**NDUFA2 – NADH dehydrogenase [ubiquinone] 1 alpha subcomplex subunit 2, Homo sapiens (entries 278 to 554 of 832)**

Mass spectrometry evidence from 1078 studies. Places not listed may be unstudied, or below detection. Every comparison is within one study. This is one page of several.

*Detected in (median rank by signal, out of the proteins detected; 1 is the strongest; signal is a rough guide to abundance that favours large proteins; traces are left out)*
brain microvascular endothelial cells: #1800 of 4900 (5 studies, 1600 to 2100)
naive T cells: #1900 of 5400 (1 study)
Calu-3 cells: #2200 of 7400 (2 studies, 1700 to 2700)
brainstem organoids: #1400 of 3000 (1 study)
umbilical vein endothelial cells: #2000 of 5900 (3 studies, 1900 to 3000)
skin fibroblasts: #1700 of 4500 (5 studies, 670 to 2300)
EBC-1 cells: #1800 of 5000 (2 studies, 1400 to 2200)
lymphoma cell lines: #2400 of 9100 (1 study)
thyroid gland: #1600 of 4000 (3 studies, 760 to 2600)
SH-SY5Y cells: #2200 of 7500 (12 studies, middle half 1700 to 2900)
HCT-15 cells: #2000 of 5900 (2 studies, 330 to 3600)
A549 cells (Homo sapiens with Severe acute respiratory syndrome coronavirus 2): #1700 of 4500 (3 studies, 1500 to 1900)
IMR-90 cells: #2200 of 7500 (1 study)
enteroids: #2000 of 6300 (1 study)
B-ALL cells: #1100 of 1800 (1 study)
terminal ileum: #1000 of 1500 (1 study)
pelvis: #1900 of 5400 (1 study)
pancreatic islets: #1800 of 4700 (3 studies, 1700 to 1800)
tonsil: #1800 of 5000 (1 study)
liver sinusoidal endothelial cells: #2200 of 6800 (1 study)
Panc-1 cells: #2100 of 6600 (5 studies, 1700 to 3500)
SK-BR-3 cells: #1900 of 5600 (3 studies, 630 to 3000)
liver metastasis: #2200 of 7000 (1 study)
cortical plate: #1300 of 2600 (1 study)
VCaP cells: #2100 of 6300 (2 studies, 1000 to 3100)
breast: #2000 of 5900 (3 studies, 1300 to 2300)
luminal progenitor cells: #2000 of 5800 (1 study)
Huh7 cells (Homo sapiens with MERS coronavirus): #2200 of 6900 (1 study)
meninges: #1400 of 2800 (2 studies, 950 to 1800)
exocrine pancreas parenchyma: #2000 of 5900 (1 study)
RKO cells: #2200 of 7000 (5 studies, 1700 to 3100)
Flp-In 293 cells: #2300 of 7700 (1 study)
ovarian tumor: #2300 of 7300 (3 studies, 980 to 3400)
SK-MEL-2 cells: #2200 of 6600 (1 study)
HUVEC-CS cells: #2100 of 5900 (1 study)
Calu-3 cells (Homo sapiens with Severe acute respiratory syndrome coronavirus 2): #2300 of 7400 (3 studies, 2100 to 4200)
embryonic stem cells: #2300 of 7100 (6 studies, 600 to 3700)
HepaRG cells: #1300 of 2200 (3 studies, 850 to 1300)
SiHa cells (Homo sapiens with Human papillomavirus type 16): #1700 of 3900 (1 study)
HL-60 cells: #2000 of 5500 (2 studies)
intracellular in epithelial cells (Pseudomonas aeruginosa with Homo sapiens): #1800 of 4200 (1 study)
SNU-C5 cells (Homo sapiens with Escherichia coli): #2600 of 9100 (1 study)
prostate cancer cells: #2300 of 7100 (3 studies, 540 to 2400)
monocytes: #1600 of 3400 (2 studies, 1100 to 2000)
memory T cells: #2000 of 5500 (1 study)
trophoblast stem cells: #2000 of 5200 (2 studies, 1500 to 2400)
astrocytes (Homo sapiens with Human immunodeficiency virus 1 with Severe acute respiratory syndrome coronavirus 2): #2000 of 5600 (1 study)
patient-derived glioblastoma cells: #1700 of 4100 (1 study)
THP-1 cells: #2100 of 5900 (13 studies, middle half 1100 to 2300)
T cells: #1800 of 4400 (4 studies, 1400 to 2000)
thyroid: #1300 of 2200 (1 study)
synovial fibroblasts: #1800 of 4100 (2 studies, 1000 to 2500)
kidney organoids: #1700 of 3800 (2 studies, 1300 to 2100)
honeycomb cyst airway: #1600 of 3500 (1 study)
HK-2 cells (Homo sapiens with Severe acute respiratory syndrome coronavirus 2): #1800 of 4300 (1 study)
SW1463 cells: #2600 of 8600 (1 study)
skin: #2000 of 5000 (4 studies, 680 to 2500)
HEK293T cells: #2100 of 5500 (34 studies, middle half 1500 to 2700)
HFF-1 cells (Homo sapiens with Human betaherpesvirus 5): #2000 of 5100 (1 study)
RCC4 cells: #2200 of 6300 (1 study)
iPSC-derived midbrain progenitor cells: #2300 of 6700 (1 study)
HEK293A cells: #1900 of 4400 (1 study)
transplanted colon organoids: #1900 of 4700 (1 study)
Caco-2 cells: #2000 of 5200 (3 studies, 1300 to 2200)
coronary artery smooth muscle cells: #1700 of 3600 (2 studies, 1300 to 2100)
AC16 cells (Homo sapiens with Severe acute respiratory syndrome coronavirus 2): #1900 of 4400 (1 study)
ileum: #1700 of 3500 (1 study)
HCA2 fibroblasts: #1300 of 2000 (1 study)
alveolar type 2 epithelial cells: #1400 of 2600 (1 study)
A375 cells: #2200 of 6100 (11 studies, middle half 1800 to 2600)
SW1990 cells: #2400 of 7000 (1 study)
stratum corneum: #1700 of 3500 (1 study)
SNU-C5 cells: #2600 of 8000 (1 study)
astrocytes (Homo sapiens with Severe acute respiratory syndrome coronavirus 2): #2100 of 5600 (1 study)
iPSC-derived retinal pigment epithelium: #2500 of 7600 (1 study)
CD8+ T cells: #1500 of 2600 (1 study)
neural stem cells: #2600 of 8400 (2 studies, 1400 to 3900)
Ramos cells: #1900 of 4500 (5 studies, 1300 to 2800)
SaOS-2 cells: #2100 of 5400 (2 studies, 310 to 3900)
air-liquid interface bronchial epithelial cultures (Homo sapiens with Rhinovirus C): #1300 of 1900 (1 study)
bone marrow mesenchymal stromal cells: #2000 of 4800 (2 studies, 1600 to 2400)
iPSC-derived cardiac cells: #2400 of 6800 (1 study)
DU145 cells: #2300 of 6200 (2 studies, 1300 to 3300)
H1944 cells: #1500 of 2700 (1 study)
U1 cells (Homo sapiens with Human immunodeficiency virus 1): #2300 of 6400 (1 study)
dermal microvascular endothelial cells: #2400 of 6700 (2 studies, 1800 to 3000)
MOLM-13 cells: #2600 of 7600 (2 studies, 2200 to 2900)
CD4+CCR6+ T cells: #2100 of 5000 (1 study)
Huh7 xenograft tumor (Homo sapiens with Mus musculus): #1900 of 4400 (1 study)
meningioma: #1400 of 2100 (1 study)
HFF-1 cells: #2200 of 5400 (3 studies, 1600 to 2700)
K562 cells: #2400 of 6500 (16 studies, middle half 1600 to 3000)
HAP1 cells: #2500 of 7100 (9 studies, middle half 1700 to 3000)
Huh7 cells (Homo sapiens with SARS coronavirus): #2400 of 6500 (1 study)
ARPE-19 cells: #2400 of 6600 (2 studies, 1800 to 3000)
KMS-34 cells: #2000 of 4700 (1 study)
aortic valve: #1800 of 3800 (1 study)
KYSE-270 cells: #2700 of 8300 (1 study)
HPAF-II cells: #1700 of 3400 (2 studies, 430 to 3000)
U2OS cells: #2400 of 6600 (13 studies, middle half 1400 to 3100)
placental villi: #1700 of 3200 (1 study)
PSN1 cells: #2800 of 8900 (1 study)
testis: #2300 of 5700 (1 study)
breast cell lines: #1400 of 2300 (1 study)
OCI-AML5 cells: #2300 of 5900 (1 study)
astrocytes: #2100 of 4800 (2 studies, 1700 to 2400)
trophectoderm-like cells: #2800 of 8600 (1 study)
SUP-T1 cells: #1600 of 2700 (2 studies, 990 to 2100)
OCI-AML3 cells: #2000 of 4300 (3 studies, 1900 to 2400)
bone marrow leukemic blasts: #1400 of 2200 (1 study)
kidney tubulointerstitium: #2500 of 6800 (1 study)
nasal mucosa: #1900 of 4000 (1 study)
A549 cells (Homo sapiens with Simian adenovirus Y25 with Severe acute respiratory syndrome coronavirus 2): #2400 of 6400 (1 study)
hepatic progenitor cells: #1700 of 3400 (1 study)
H460 cells: #2100 of 4800 (2 studies, 1400 to 2700)
THP-1 macrophages: #2200 of 5200 (6 studies, 750 to 3800)
olfactory bulb: #1700 of 3000 (2 studies, 1500 to 1900)
A549 cells (Homo sapiens with Influenza A virus): #2500 of 7100 (4 studies, 1800 to 3400)
ERα-CALUX cells: #2100 of 4700 (1 study)
pericytes: #2400 of 6500 (1 study)
SIG-M5 cells: #2300 of 5800 (1 study)
ChiPS4 cells: #1900 of 3900 (1 study)
H1792 cells: #1600 of 2900 (1 study)
synovial membrane: #2600 of 7000 (1 study)
PeTa cells: #1900 of 3700 (1 study)
pancreatic cancer cell lines: #1800 of 3500 (1 study)
HPNE cells: #2200 of 4900 (1 study)
H4 cells: #2200 of 5100 (1 study)
SK-N-SH cells: #1800 of 3300 (1 study)
HCC1937 cells: #2000 of 4100 (1 study)
SKOV3-IP1 cells: #2500 of 6300 (1 study)
monocyte-derived mature dendritic cells (Homo sapiens with Human alphaherpesvirus 2): #1900 of 3900 (1 study)
BT12 cells: #1500 of 2400 (1 study)
dermal fibroblasts: #2400 of 5700 (8 studies, middle half 1300 to 2900)
pelvis bone marrow: #2300 of 5500 (1 study)
peripheral blood leukocytes: #2000 of 4100 (1 study)
mature monocyte-derived dendritic cells (Homo sapiens with human herpesvirus 2): #1900 of 3800 (1 study)
DAOY cells: #2400 of 5900 (2 studies, 2300 to 2500)
carotid atherosclerotic plaque: #2100 of 4400 (1 study)
NB1 cells: #2900 of 8300 (2 studies, 1100 to 4600)
NCI-H2030 cells: #2400 of 5600 (2 studies, 1800 to 2900)
CD34+ bone marrow cells: #2000 of 4100 (1 study)
macrophages: #2000 of 3900 (1 study)
peripheral blood leukemia cells: #2400 of 5600 (3 studies, 1900 to 2500)
SW620 cells: #2600 of 6800 (3 studies, 1400 to 3700)
HCT116 cells: #2400 of 5700 (28 studies, middle half 1700 to 2700)
bronchoalveolar lavage fluid: #2200 of 4600 (1 study)
HaCaT cells (Homo sapiens with Human alphaherpesvirus 1): #2400 of 5800 (1 study)
olfactory neuroepithelial cells: #1700 of 2900 (1 study)
placental villi (Homo sapiens with Zika virus): #1800 of 3200 (1 study)
Hs 766T cells: #1700 of 2700 (1 study)
MelJuSo cells: #2600 of 6700 (1 study)
SU.86.86 cells: #2800 of 7900 (1 study)
monocyte-derived mature dendritic cells: #2000 of 3900 (1 study)
LNCaP AI cells: #2600 of 6700 (1 study)
SK-N-SH cells (Homo sapiens with Japanese encephalitis virus): #1800 of 3200 (1 study)
AsPC-1 cells: #2200 of 4600 (2 studies, 1600 to 2800)
iPSC-derived astrocytes: #2700 of 6800 (4 studies, 1500 to 4500)
induced regulatory T cells: #1900 of 3500 (1 study)
T2 cells: #2200 of 4700 (1 study)
peripheral blood AML blasts: #2400 of 5500 (1 study)
HFFF2 cells: #2700 of 6700 (1 study)
MDA-MB-231 cells: #2300 of 5000 (24 studies, middle half 1700 to 2800)
SF188 cells: #1700 of 2800 (1 study)
stem cell-derived cerebral organoids: #2400 of 5600 (1 study)
oral squamous cell carcinoma: #2200 of 4600 (1 study)
NB4 cells: #2300 of 4900 (2 studies, 2100 to 2500)
trigeminal ganglion: #1600 of 2300 (1 study)
OCI cells: #1800 of 2900 (1 study)
RPE1 cells: #2000 of 3800 (4 studies, 750 to 3400)
SeAx cells: #1900 of 3500 (1 study)
T47D cells: #2100 of 4200 (6 studies, 1300 to 4600)
A549-hACE2 cells: #2700 of 6700 (1 study)
pancreatic tumor epithelium: #1900 of 3200 (1 study)
cerebral organoids: #2600 of 6100 (7 studies, 1400 to 3100)
SK-N-SH cells (Homo sapiens with West Nile virus): #1900 of 3200 (1 study)
keratinocytes: #2100 of 4100 (4 studies, 1600 to 2800)
KG-1a cells: #2600 of 6000 (1 study)
hTERT RPE-1 cells: #2900 of 7800 (2 studies, 2500 to 3400)
MIA PaCa-2 cells: #2600 of 6100 (8 studies, middle half 2100 to 3200)
monocyte-derived mature dendritic cells (Homo sapiens with Human alphaherpesvirus 1): #2100 of 3900 (1 study)
tumor: #2600 of 6200 (1 study)
LS180 cells: #3500 of 11000 (1 study)
iPSC-derived cardiomyocyte differentiation culture: #2200 of 4400 (1 study)
H1975 cells: #1800 of 3000 (1 study)
ovarian carcinoma: #2200 of 4400 (1 study)
KG-1 cells: #2600 of 6000 (1 study)
HMC3 cells: #3000 of 8100 (2 studies, 1300 to 4700)
OCI-AML2 cells: #2400 of 5200 (2 studies, 2200 to 2600)
blastocyst: #2600 of 5800 (1 study)
T-ALL cells: #2900 of 7500 (1 study)
451Lu cells: #2100 of 4000 (1 study)
colorectal cancer organoids: #2700 of 6200 (1 study)
A549-hACE2 cells (Homo sapiens with Severe acute respiratory syndrome coronavirus 2): #2800 of 6700 (1 study)
mature monocyte-derived dendritic cells (Homo sapiens with human herpesvirus 1): #2100 of 3800 (1 study)
femoral artery: #2000 of 3600 (1 study)
skin mast cells: #1800 of 2900 (1 study)
mature monocyte-derived dendritic cells: #2100 of 3800 (1 study)
bone marrow mesenchymal progenitor cells: #2000 of 3500 (1 study)
EA.hy926 cells: #3000 of 7900 (2 studies, 1600 to 4500)
KGN cells: #2200 of 4100 (3 studies, 1700 to 2400)
activated CD4+ T cells: #2000 of 3400 (1 study)
HEL cells: #2500 of 5500 (1 study)
A549-ACE2 cells (Homo sapiens with Severe acute respiratory syndrome-related coronavirus): #2600 of 5700 (1 study)
SK-MEL-28 cells: #2900 of 7000 (2 studies, 1200 to 4500)
dentate gyrus: #2400 of 4900 (1 study)
myospheres: #1700 of 2500 (1 study)
meibomian gland carcinoma cells: #2100 of 3800 (1 study)
small airway: #1800 of 2600 (1 study)
sonicate fluid: #1800 of 2700 (1 study)
MEG-01 cells: #3000 of 7300 (2 studies, 2000 to 3900)
mesangial cells: #2900 of 6800 (1 study)
HSMM-C3 cells: #2200 of 4100 (1 study)
renal proximal tubular epithelial cells (Homo sapiens with BK polyomavirus): #2800 of 6400 (1 study)
BT-549 cells: #2700 of 5900 (4 studies, 1800 to 4700)
HFFF2 cells (Homo sapiens with Human betaherpesvirus 5): #2900 of 6800 (1 study)
mitral valve: #1900 of 3000 (1 study)
mesenchymal stem cells: #2900 of 6900 (2 studies, 2100 to 3700)
AML blasts: #2700 of 5800 (2 studies, 2000 to 3300)
adipose tissue mast cells: #1900 of 3000 (1 study)
ABC-1 cells: #2000 of 3300 (1 study)
epithelium overlying fibroblastic foci: #1800 of 2500 (1 study)
GAMG cells: #3000 of 7400 (1 study)
C3A cells: #2100 of 3400 (1 study)
Caco-2 cells (Homo sapiens with Severe acute respiratory syndrome coronavirus 2): #2500 of 5100 (4 studies, 1900 to 3500)
U-937 cells: #2700 of 6100 (4 studies, 2400 to 4000)
Ewing sarcoma xenograft tumors (Homo sapiens with Mus musculus): #2600 of 5600 (1 study)
LM3 cells: #2600 of 5300 (1 study)
cortical organoids: #2600 of 5500 (2 studies, 1900 to 3300)
HFFF-TERT fibroblasts (Homo sapiens with Human betaherpesvirus 5): #3000 of 7000 (2 studies, 2600 to 3300)
OKF6/TERT1 cells: #2300 of 4100 (1 study)
colon submucosa/wall: #2000 of 3000 (1 study)
Hs 578T cells: #2700 of 5600 (2 studies, 2100 to 3200)
A549-ACE2 cells (Homo sapiens with Severe acute respiratory syndrome coronavirus 2): #2600 of 5400 (2 studies, 2500 to 2700)
HFFF-TERT fibroblasts (Homo sapiens with human cytomegalovirus): #3000 of 7300 (1 study)
SK-N-BE(2) cells (Homo sapiens with Human alphaherpesvirus 3): #2700 of 5600 (1 study)
THP-1 cells (Homo sapiens with Semliki Forest virus): #2500 of 4900 (1 study)
pluripotent stem cells: #2700 of 5600 (1 study)
THP-1 cells (Homo sapiens with Mycobacterium marinum): #2000 of 3100 (1 study)
RC-K8 cells: #3200 of 7800 (1 study)
KM12C cells: #3000 of 6800 (1 study)
A549-ACE2 cells: #2700 of 5700 (3 studies, 2500 to 4400)
osteoblasts: #3100 of 7100 (1 study)
Burkitt lymphoma tumor: #2500 of 4900 (1 study)
urothelial tumor cells: #2200 of 3700 (1 study)
craniopharyngioma: #2200 of 3600 (1 study)
embryoid bodies: #3100 of 7200 (1 study)
blood neutrophils: #2300 of 4000 (5 studies, 1800 to 3000)
MEL202 R625G-DEG cells: #3300 of 7900 (1 study)
NT2-D1 cells: #2600 of 5000 (1 study)
paraganglioma: #2200 of 3500 (1 study)
kidney tubular epithelial cells: #3600 of 9200 (1 study)
PLB-985 cells: #2900 of 5900 (1 study)
bladder cancer cell lines: #2600 of 4900 (1 study)
A549 cells (Homo sapiens with Human adenovirus C serotype 5): #2800 of 5600 (1 study)
MOLT-4 cells: #2800 of 5600 (2 studies, 2300 to 3300)
NCI-H292 cells: #2900 of 6000 (1 study)
lentoid bodies: #3500 of 8700 (1 study)
hepatocyte-like cells: #2200 of 3300 (1 study)
HBEC3-KT cells: #2600 of 4600 (1 study)
MDA-MB-415 cells: #2400 of 4000 (1 study)
OMM2.5 cells: #2200 of 3400 (1 study)
HEL92.1.7 cells: #2900 of 5800 (1 study)
KARPAS-45 cells: #2200 of 3400 (1 study)
adrenal gland: #3000 of 6300 (3 studies, 2000 to 3900)
LS1034 cells: #3400 of 7900 (1 study)
foreskin fibroblasts: #2700 of 5100 (2 studies, 2000 to 3500)
B cells: #2700 of 4900 (2 studies, 900 to 4400)
D283 Med cells: #3800 of 9600 (1 study)
low-density neutrophils: #2100 of 3100 (1 study)
iPSC-derived neural cells: #3500 of 8300 (1 study)
TT cells: #3500 of 8100 (1 study)
cultured cancer cells: #3600 of 8300 (1 study)
pancreatic cancer cells: #3100 of 6300 (3 studies, 1200 to 4300)
MRC-5 cells: #3000 of 5900 (1 study)
pancreatic stroma: #2900 of 5300 (1 study)
A-498 cells: #2900 of 5300 (2 studies, 2200 to 3500)